## PA14_37780 (DUF218 domain-containing protein) in Pseudomonas aeruginosa

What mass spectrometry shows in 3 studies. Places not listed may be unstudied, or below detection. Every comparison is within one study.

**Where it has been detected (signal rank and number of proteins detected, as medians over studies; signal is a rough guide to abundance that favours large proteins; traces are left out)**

* pellicle biofilm [#270 of 1800 (1 study)]

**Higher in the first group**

* 10 h vs 1 h of growth — Pseudomonas aeruginosa PA14 liquid cultures — 1.7× (n=4)

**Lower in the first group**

* nutrient-replete growth vs 48 h nitrogen starvation — Pseudomonas aeruginosa UCBPP-PA14 cells in MOPS minimal medium — 12× (n=4)
* 3 h vs 1 h of growth — Pseudomonas aeruginosa PA14 liquid cultures — 1.6× (n=4)